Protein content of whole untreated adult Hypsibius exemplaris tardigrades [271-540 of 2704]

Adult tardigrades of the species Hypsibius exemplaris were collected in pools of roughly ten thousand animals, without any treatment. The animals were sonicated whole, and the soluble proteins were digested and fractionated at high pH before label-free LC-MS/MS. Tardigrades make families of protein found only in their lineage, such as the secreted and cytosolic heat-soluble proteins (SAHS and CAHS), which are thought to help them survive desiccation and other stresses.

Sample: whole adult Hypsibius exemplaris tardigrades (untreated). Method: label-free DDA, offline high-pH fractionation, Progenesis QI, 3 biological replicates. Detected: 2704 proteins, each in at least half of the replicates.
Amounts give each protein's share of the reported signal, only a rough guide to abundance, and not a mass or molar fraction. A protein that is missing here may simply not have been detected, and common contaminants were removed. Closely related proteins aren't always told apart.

rank	gene_name	protein_name	share (ppm)
271	BV898_00283	Adseverin	670
272	BV898_13805	Dihydrolipoyllysine-residue succinyltransferase component of 2-oxoglutarate dehydrogenase complex, mitochondrial	670
273	BV898_07507	T-complex protein 1 subunit beta	670
274	BV898_12104	60S ribosomal protein L34	670
275	BV898_09825	40S ribosomal protein S7	670
276	BV898_06407	Glucose-6-phosphate 1-dehydrogenase	670
277	BV898_02863	Cathepsin X	670
278	BV898_10655	UDP-glucuronosyltransferase	660
279	BV898_02951	Cytosolic-abundant heat soluble protein	660
280	BV898_04362	Similar to	650
281	BV898_04022	Catalase	650
282	BV898_09755	Ribosomal protein L37	650
283	BV898_13218	Putative S-crystallin 3	640
284	BV898_09026	DUF3757 domain-containing protein	640
285	BV898_11075	Isocitrate dehydrogenase	640
286	BV898_08727	Proteasome subunit alpha type	640
287	BV898_12780	T-complex protein 1 subunit eta	640
288	BV898_06271	Peptidyl-prolyl cis-trans isomerase	630
289	BV898_09735	Protein sleepless	630
290	BV898_07800	Putative Equilibrative nucleoside transporter 1	630
291	BV898_03599	Prothymosin alpha	620
292	BV898_11410	V-type proton ATPase subunit H	620
293	BV898_03826	Putative 60S ribosomal protein L23a	620
294	BV898_13234	T-complex protein 1 subunit alpha	610
295	BV898_01246	Protein transport protein Sec61 subunit alpha isoform B	610
296	BV898_04512	SHSP domain-containing protein	610
297	BV898_02046	Programmed cell death protein 4	610
298	BV898_00576	Putative Serine hydrolase-like protein	600
299	BV898_00825	Polyadenylate-binding protein	600
300	BV898_12171	Conserved secreted protein	600
301	BV898_00053	Phosphoglycerate mutase (2,3-diphosphoglycerate-independent)	600
302	BV898_14038	Putative nucleosome assembly protein C364.06	600
303	BV898_08580	Arylsulfatase J	600
304	BV898_05534	V-type proton ATPase subunit a	590
305	BV898_03318	Vacuolar protein sorting-associated protein 13A	590
306	BV898_01512	YD repeat-containing protein	590
307	BV898_08951	Putative Spermine oxidase	580
308	BV898_07226	Calcium/calmodulin-dependent protein kinase type II alpha chain	580
309	BV898_07952	Very long-chain specific acyl-CoA dehydrogenase, mitochondrial	580
310	BV898_11869	Prohibitin	580
311	BV898_04755	C2 domain-containing protein	570
312	BV898_01073	Dynein heavy chain, cytoplasmic	570
313	BV898_11122	Eukaryotic translation initiation factor 5A	570
314	BV898_10087	Putative Muscle LIM protein Mlp84B	570
315	BV898_04248	Putative Glutathione S-transferase Mu 1	570
316	BV898_10040	UDP-glucuronosyltransferase	560
317	BV898_06733	SHSP domain-containing protein	560
318	BV898_03808	Alpha-amylase	560
319	BV898_03338	Putative Contactin-associated protein like 5-3	560
320	BV898_20146	RNA helicase	550
321	BV898_03597	Tubulin beta chain	550
322	BV898_10304	Putative Glutathione S-transferase 1	550
323	BV898_07350	RNA helicase	550
324	BV898_12665	Glutamine--tRNA ligase	550
325	BV898_13629	Secreted protein	540
326	BV898_06339	Vacuolar protein sorting-associated protein 26B	540
327	BV898_02239	Dolichyl-diphosphooligosaccharide--protein glycosyltransferase subunit 1	540
328	BV898_12190	Putative glutathione S-transferase 6	540
329	BV898_01917	Isoleucine--tRNA ligase	540
330	BV898_00130	Long-chain-fatty-acid--CoA ligase	540
331	BV898_12971	NmrA domain-containing protein	530
332	BV898_09692	Late embryogenesis abundant protein	530
333	BV898_04922	Ribosomal protein L19	530
334	BV898_08848	Putative 6-phosphogluconolactonase	520
335	BV898_08182	Chitin-binding type-2 domain-containing protein	520
336	BV898_10881	Collagen alpha-2(IV) chain	520
337	BV898_00533	ApeC domain-containing protein	520
338	BV898_07836	Dihydropyrimidine dehydrogenase	510
339	BV898_07862	Atlastin	510
340	BV898_03735	Asparaginase domain-containing protein	510
341	BV898_13536	Phosphoribosylformylglycinamidine synthase	510
342	BV898_13159	Chitin-binding type-2 domain-containing protein	510
343	BV898_10233	Chitin-binding type-2 domain-containing protein	510
344	BV898_01770	Phosphate carrier protein, mitochondrial	510
345	BV898_09291	26S proteasome regulatory subunit 7	510
346	BV898_05814	Cytosolic-abundant heat soluble protein	510
347	BV898_00267	Inosine-5'-monophosphate dehydrogenase	500
348	BV898_03448	Inorganic diphosphatase	500
349	BV898_04449	DUF3523 domain-containing protein	500
350	BV898_12893	Glutathione reductase	500
351	BV898_13131	Ribosomal protein L15	500
352	BV898_14012	GTP cyclohydrolase 1	490
353	BV898_02763	Sushi domain-containing protein	490
354	BV898_13534	Phosphoribosylformylglycinamidine synthase	490
355	BV898_00112	Putative low-specificity L-threonine aldolase 2	490
356	BV898_02214	Eukaryotic translation initiation factor 3 subunit L	490
357	BV898_02031	Ras-related protein Rab6	490
358	BV898_11657	Putative 60S ribosomal protein L24	490
359	BV898_01413	Beta carbonic anhydrase 1	480
360	BV898_04482	Peroxiredoxin-4	480
361	BV898_08756	ZP domain-containing protein	480
362	BV898_06078	Metalloendopeptidase	480
363	BV898_12727	ATP synthase subunit d, mitochondrial	480
364	BV898_13807	Stress-induced-phosphoprotein 1	480
365	BV898_03185	ADP-ribosylation factor	480
366	A0A0U3C7U0	Putative Ras-related protein Rab-3	470
367	BV898_08726	60S ribosomal protein L31	470
368	BV898_12556	Talin-1	470
369	BV898_09829	Serine--tRNA ligase	470
370	BV898_11354	Putative 60S acidic ribosomal protein P1	470
371	BV898_13155	RNA helicase	470
372	BV898_00983	Fumarate hydratase	460
373	BV898_10726	Glycine--tRNA ligase	450
374	BV898_04444	Secreted protein	450
375	BV898_00332	Phosphotransferase	450
376	BV898_05182	Ras-related protein Rab-10	450
377	BV898_10055	DUF1254 domain-containing protein	450
378	BV898_05039	Putative Transient receptor potential cation channel subfamily M member 6	450
379	BV898_00600	Insulin-degrading enzyme	440
380	BV898_13712	U5 small nuclear ribonucleoprotein 200 kDa helicase	440
381	BV898_00235	Putative Zinc finger protein 726	440
382	BV898_07529	Putative Serine hydrolase-like protein	440
383	BV898_01048	T-complex protein 1 subunit zeta	440
384	BV898_05062	Methenyltetrahydrofolate cyclohydrolase	440
385	BV898_10157	CUGBP Elav-like family member 1	440
386	BV898_07713	Enoyl-CoA hydratase, mitochondrial	430
387	BV898_11786	Cytochrome P450 3A29	430
388	BV898_01166	X-ray repair cross-complementing protein 5	430
389	BV898_06427	T-complex protein 1 subunit epsilon	430
390	BV898_03865	Putative Cellular retinoic acid-binding protein 1	430
391	SAHS 68234	Secretory-abundant heat soluble protein 68234	430
392	BV898_00260	Sarcalumenin	430
393	BV898_04921	ATP-dependent 6-phosphofructokinase	430
394	BV898_06306	Putative maltose O-acetyltransferase	430
395	BV898_10687	Moesin/ezrin/radixin homolog 1	430
396	BV898_09997	CAD protein	430
397	BV898_09726	26S proteasome non-ATPase regulatory subunit 2	430
398	BV898_09679	Cytoplasmic aconitate hydratase	430
399	BV898_04364	Actin-like protein 6A	420
400	BV898_12342	E3 ubiquitin-protein ligase HUWE1	420
401	BV898_04271	Acetyltransferase component of pyruvate dehydrogenase complex	420
402	BV898_12316	60S ribosomal protein L17	420
403	BV898_02824	Putative Neurotrimin	420
404	BV898_06904	RNA-binding protein 34	420
405	BV898_01807	Proteasome subunit alpha type	410
406	BV898_08168	Chitin-binding type-2 domain-containing protein	410
407	BV898_10291	Putative Cofilin/actin-depolymerizing factor-like protein	410
408	BV898_03429	Late embryogenesis abundant protein	410
409	BV898_13238	Short/branched chain specific acyl-CoA dehydrogenase, mitochondrial	410
410	BV898_11681	Protein mesh	410
411	BV898_03693	V-type proton ATPase subunit E	410
412	BV898_11397	Trifunctional enzyme subunit beta, mitochondrial	400
413	A0A0U2QHB6	Ferritin	400
414	BV898_02596	Afadin	400
415	BV898_11883	Putative NADH dehydrogenase	400
416	BV898_08380	Coatomer subunit alpha	400
417	BV898_07369	Temptin	400
418	BV898_03766	eIF-2-alpha kinase activator GCN1	400
419	BV898_06447	Methyltransf_25 domain-containing protein	400
420	BV898_06476	Putative Testicular acid phosphatase-like protein	400
421	CAHS 86272	Cytosolic-abundant heat soluble protein 86272	390
422	BV898_09565	Dolichyl-diphosphooligosaccharide--protein glycosyltransferase subunit 2	390
423	BV898_00932	Leucine--tRNA ligase	390
424	BV898_02771	Aspartate--tRNA ligase, cytoplasmic	390
425	BV898_04628	Bifunctional purine biosynthesis protein ATIC	390
426	BV898_13637	Succinate--CoA ligase	390
427	BV898_13960	Serum paraoxonase/arylesterase 2	390
428	BV898_11123	40S ribosomal protein S21	390
429	BV898_03184	26S proteasome non-ATPase regulatory subunit 11A	390
430	BV898_14025	Putative Melanotransferrin	390
431	BV898_02960	Isovaleryl-CoA dehydrogenase, mitochondrial	390
432	BV898_02532	Suppressor of lurcher protein 1	390
433	BV898_02259	Extended synaptotagmin-2	390
434	BV898_11952	Protein-synthesizing GTPase	380
435	BV898_06423	Putative Very-long-chain 3-oxoacyl-CoA reductase	380
436	BV898_08889	Phosphoglucomutase-2	380
437	BV898_10401	Apoptosis-inducing factor 3	380
438	BV898_09451	Alpha-galactosidase	380
439	BV898_00723	Hydroxysteroid dehydrogenase-like protein 2	380
440	BV898_09627	Zinc-type alcohol dehydrogenase-like protein C1198.01	380
441	BV898_13081	Putative DBH-like monooxygenase protein 1	380
442	BV898_20154	Glyceraldehyde-3-phosphate dehydrogenase	380
443	BV898_08412	Profilin	380
444	BV898_11376	Ras-related protein Rab-14	380
445	BV898_00018	Protein NDRG3	380
446	BV898_13993	Sodium/nucleoside cotransporter 1	370
447	BV898_07024	Uncharacterized protein	370
448	BV898_02516	Proliferation-associated protein 2G4	370
449	BV898_05301	Propionyl-CoA carboxylase alpha chain, mitochondrial	370
450	BV898_06563	Putative 40S ribosomal protein S10	370
451	BV898_07195	GMP synthase (glutamine-hydrolyzing)	370
452	BV898_03259	Secreted protein	370
453	BV898_04132	Dehydrogenase/reductase SDR family member 1	370
454	BV898_13901	Apolipoprotein D	370
455	BV898_08416	Elongation factor Tu	370
456	BV898_00591	Cytochrome P450 2U1	360
457	BV898_11587	Dynamin GTPase	360
458	BV898_01078	RNA-binding protein FUS	360
459	BV898_07974	Phosphoserine aminotransferase	360
460	BV898_07055	Putative Dehydrogenase/reductase SDR family member 11	360
461	BV898_12526	Putative GRAM domain-containing protein 1B	360
462	BV898_01892	Hypoxia up-regulated protein 1	350
463	BV898_00844	DNA topoisomerase (ATP-hydrolyzing)	350
464	BV898_07211	Protein transport protein SEC23	350
465	BV898_13040	C-1-tetrahydrofolate synthase, cytoplasmic	350
466	BV898_02880	ATP synthase subunit gamma, mitochondrial	350
467	BV898_09964	Putative THO complex subunit 4	350
468	BV898_02969	Dystroglycan 1	350
469	BV898_10623	Glutamine--fructose-6-phosphate transaminase (isomerizing)	350
470	BV898_04312	AP complex subunit beta	350
471	BV898_01918	Isoleucine--tRNA ligase, cytoplasmic	350
472	BV898_10720	Elongation factor 1-gamma	350
473	BV898_00441	Histone deacetylase 6	350
474	BV898_07251	UTP--glucose-1-phosphate uridylyltransferase	350
475	BV898_05365	Alanine transaminase	350
476	BV898_01249	TOM1-like protein 2	350
477	BV898_08165	Chitin-binding type-2 domain-containing protein	340
478	BV898_07567	Tripeptidyl-peptidase 2	340
479	BV898_01199	Peptidase M12A domain-containing protein	340
480	BV898_06786	Villin-1	340
481	BV898_00087	Protein hu-li tai shao	340
482	BV898_11954	Guanine nucleotide-binding protein G(I)/G(S)/G(T) subunit beta-1	340
483	BV898_08195	Chitin-binding type-2 domain-containing protein	340
484	BV898_08975	Malate/(S)-sulfolactate dehydrogenase	330
485	BV898_06106	Secreted protein	330
486	BV898_04037	Proteasome subunit alpha type	330
487	BV898_01857	Ras-related protein Rab-43	330
488	BV898_11893	Putative Troponin T, skeletal muscle	330
489	BV898_07677	Phenylalanine--tRNA ligase beta subunit	330
490	BV898_03660	Carnitine O-palmitoyltransferase	330
491	BV898_09901	Methionine--tRNA ligase, cytoplasmic	330
492	BV898_11409	26S protease regulatory subunit 4	330
493	BV898_12459	H/ACA ribonucleoprotein complex subunit 4	330
494	BV898_02621	Short-chain specific acyl-CoA dehydrogenase, mitochondrial	330
495	BV898_07460	Electron transfer flavoprotein subunit alpha	330
496	BV898_03100	SHSP domain-containing protein	330
497	BV898_06087	Putative Glutathione S-transferase Mu 1	330
498	BV898_06605	Non-POU domain-containing octamer-binding protein	330
499	BV898_06589	Non-specific serine/threonine protein kinase	330
500	BV898_01716	Putative Signal recognition particle 19 kDa protein	330
501	BV898_06426	Putative Very-long-chain 3-oxoacyl-CoA reductase-A	330
502	BV898_06768	Cytochrome P450 4V2	320
503	BV898_10232	Chitin-binding type-2 domain-containing protein	320
504	BV898_11902	Cathepsin B	320
505	BV898_04448	Cytosolic-abundant heat soluble protein	320
506	BV898_03592	Putative La-related protein	320
507	BV898_10162	Phosphoinositide 5-phosphatase	320
508	BV898_00100	Ectonucleoside triphosphate diphosphohydrolase 2	320
509	BV898_05118	Ribose-phosphate diphosphokinase	320
510	BV898_05629	Sushi domain-containing protein	320
511	BV898_13273	40S ribosomal protein S24	320
512	BV898_08166	Chitin-binding type-2 domain-containing protein	320
513	BV898_02973	Succinate dehydrogenase [ubiquinone] flavoprotein subunit, mitochondrial	320
514	BV898_10309	Cytosolic-abundant heat soluble protein	310
515	BV898_12324	Putative Cellular retinoic acid-binding protein 2	310
516	BV898_01496	Hva1_TUDOR domain-containing protein	310
517	BV898_04264	Cathepsin B	310
518	BV898_08184	Chitin-binding type-2 domain-containing protein	310
519	BV898_00281	Quinone oxidoreductase	310
520	BV898_10635	Ubiquitin-40S ribosomal protein S27a	310
521	BV898_04639	Aldehyde dehydrogenase (NAD(+))	310
522	BV898_06269	Putative Pentatricopeptide repeat-containing protein 2, mitochondrial	310
523	BV898_09288	Putative Cytochrome b-c1 complex subunit 2, mitochondrial	310
524	BV898_04359	A to I editase domain-containing protein	310
525	BV898_00659	Putative Monocarboxylate transporter 12	310
526	BV898_00691	T-complex protein 1 subunit delta	310
527	BV898_02392	Cytochrome c oxidase subunit 4	310
528	BV898_05036	LSDAT_euk domain-containing protein	310
529	BV898_11267	Glycogen debranching enzyme	310
530	BV898_04344	Cytochrome c	300
531	BV898_07257	Counting factor associated protein D	300
532	BV898_06881	Putative Dipeptidyl aminopeptidase BIII	300
533	BV898_13417	S-methyl-5'-thioadenosine phosphorylase	300
534	BV898_05810	Beta-1,4-mannosyltransferase bre-3	300
535	BV898_08682	Uncharacterized protein	300
536	BV898_08162	Chitin-binding type-2 domain-containing protein	300
537	BV898_06836	Tubulin beta chain	300
538	BV898_03325	E1 ubiquitin-activating enzyme	300
539	BV898_06729	Eukaryotic translation initiation factor 3 subunit I	300
540	BV898_04133	Dehydrogenase/reductase SDR family member 1	300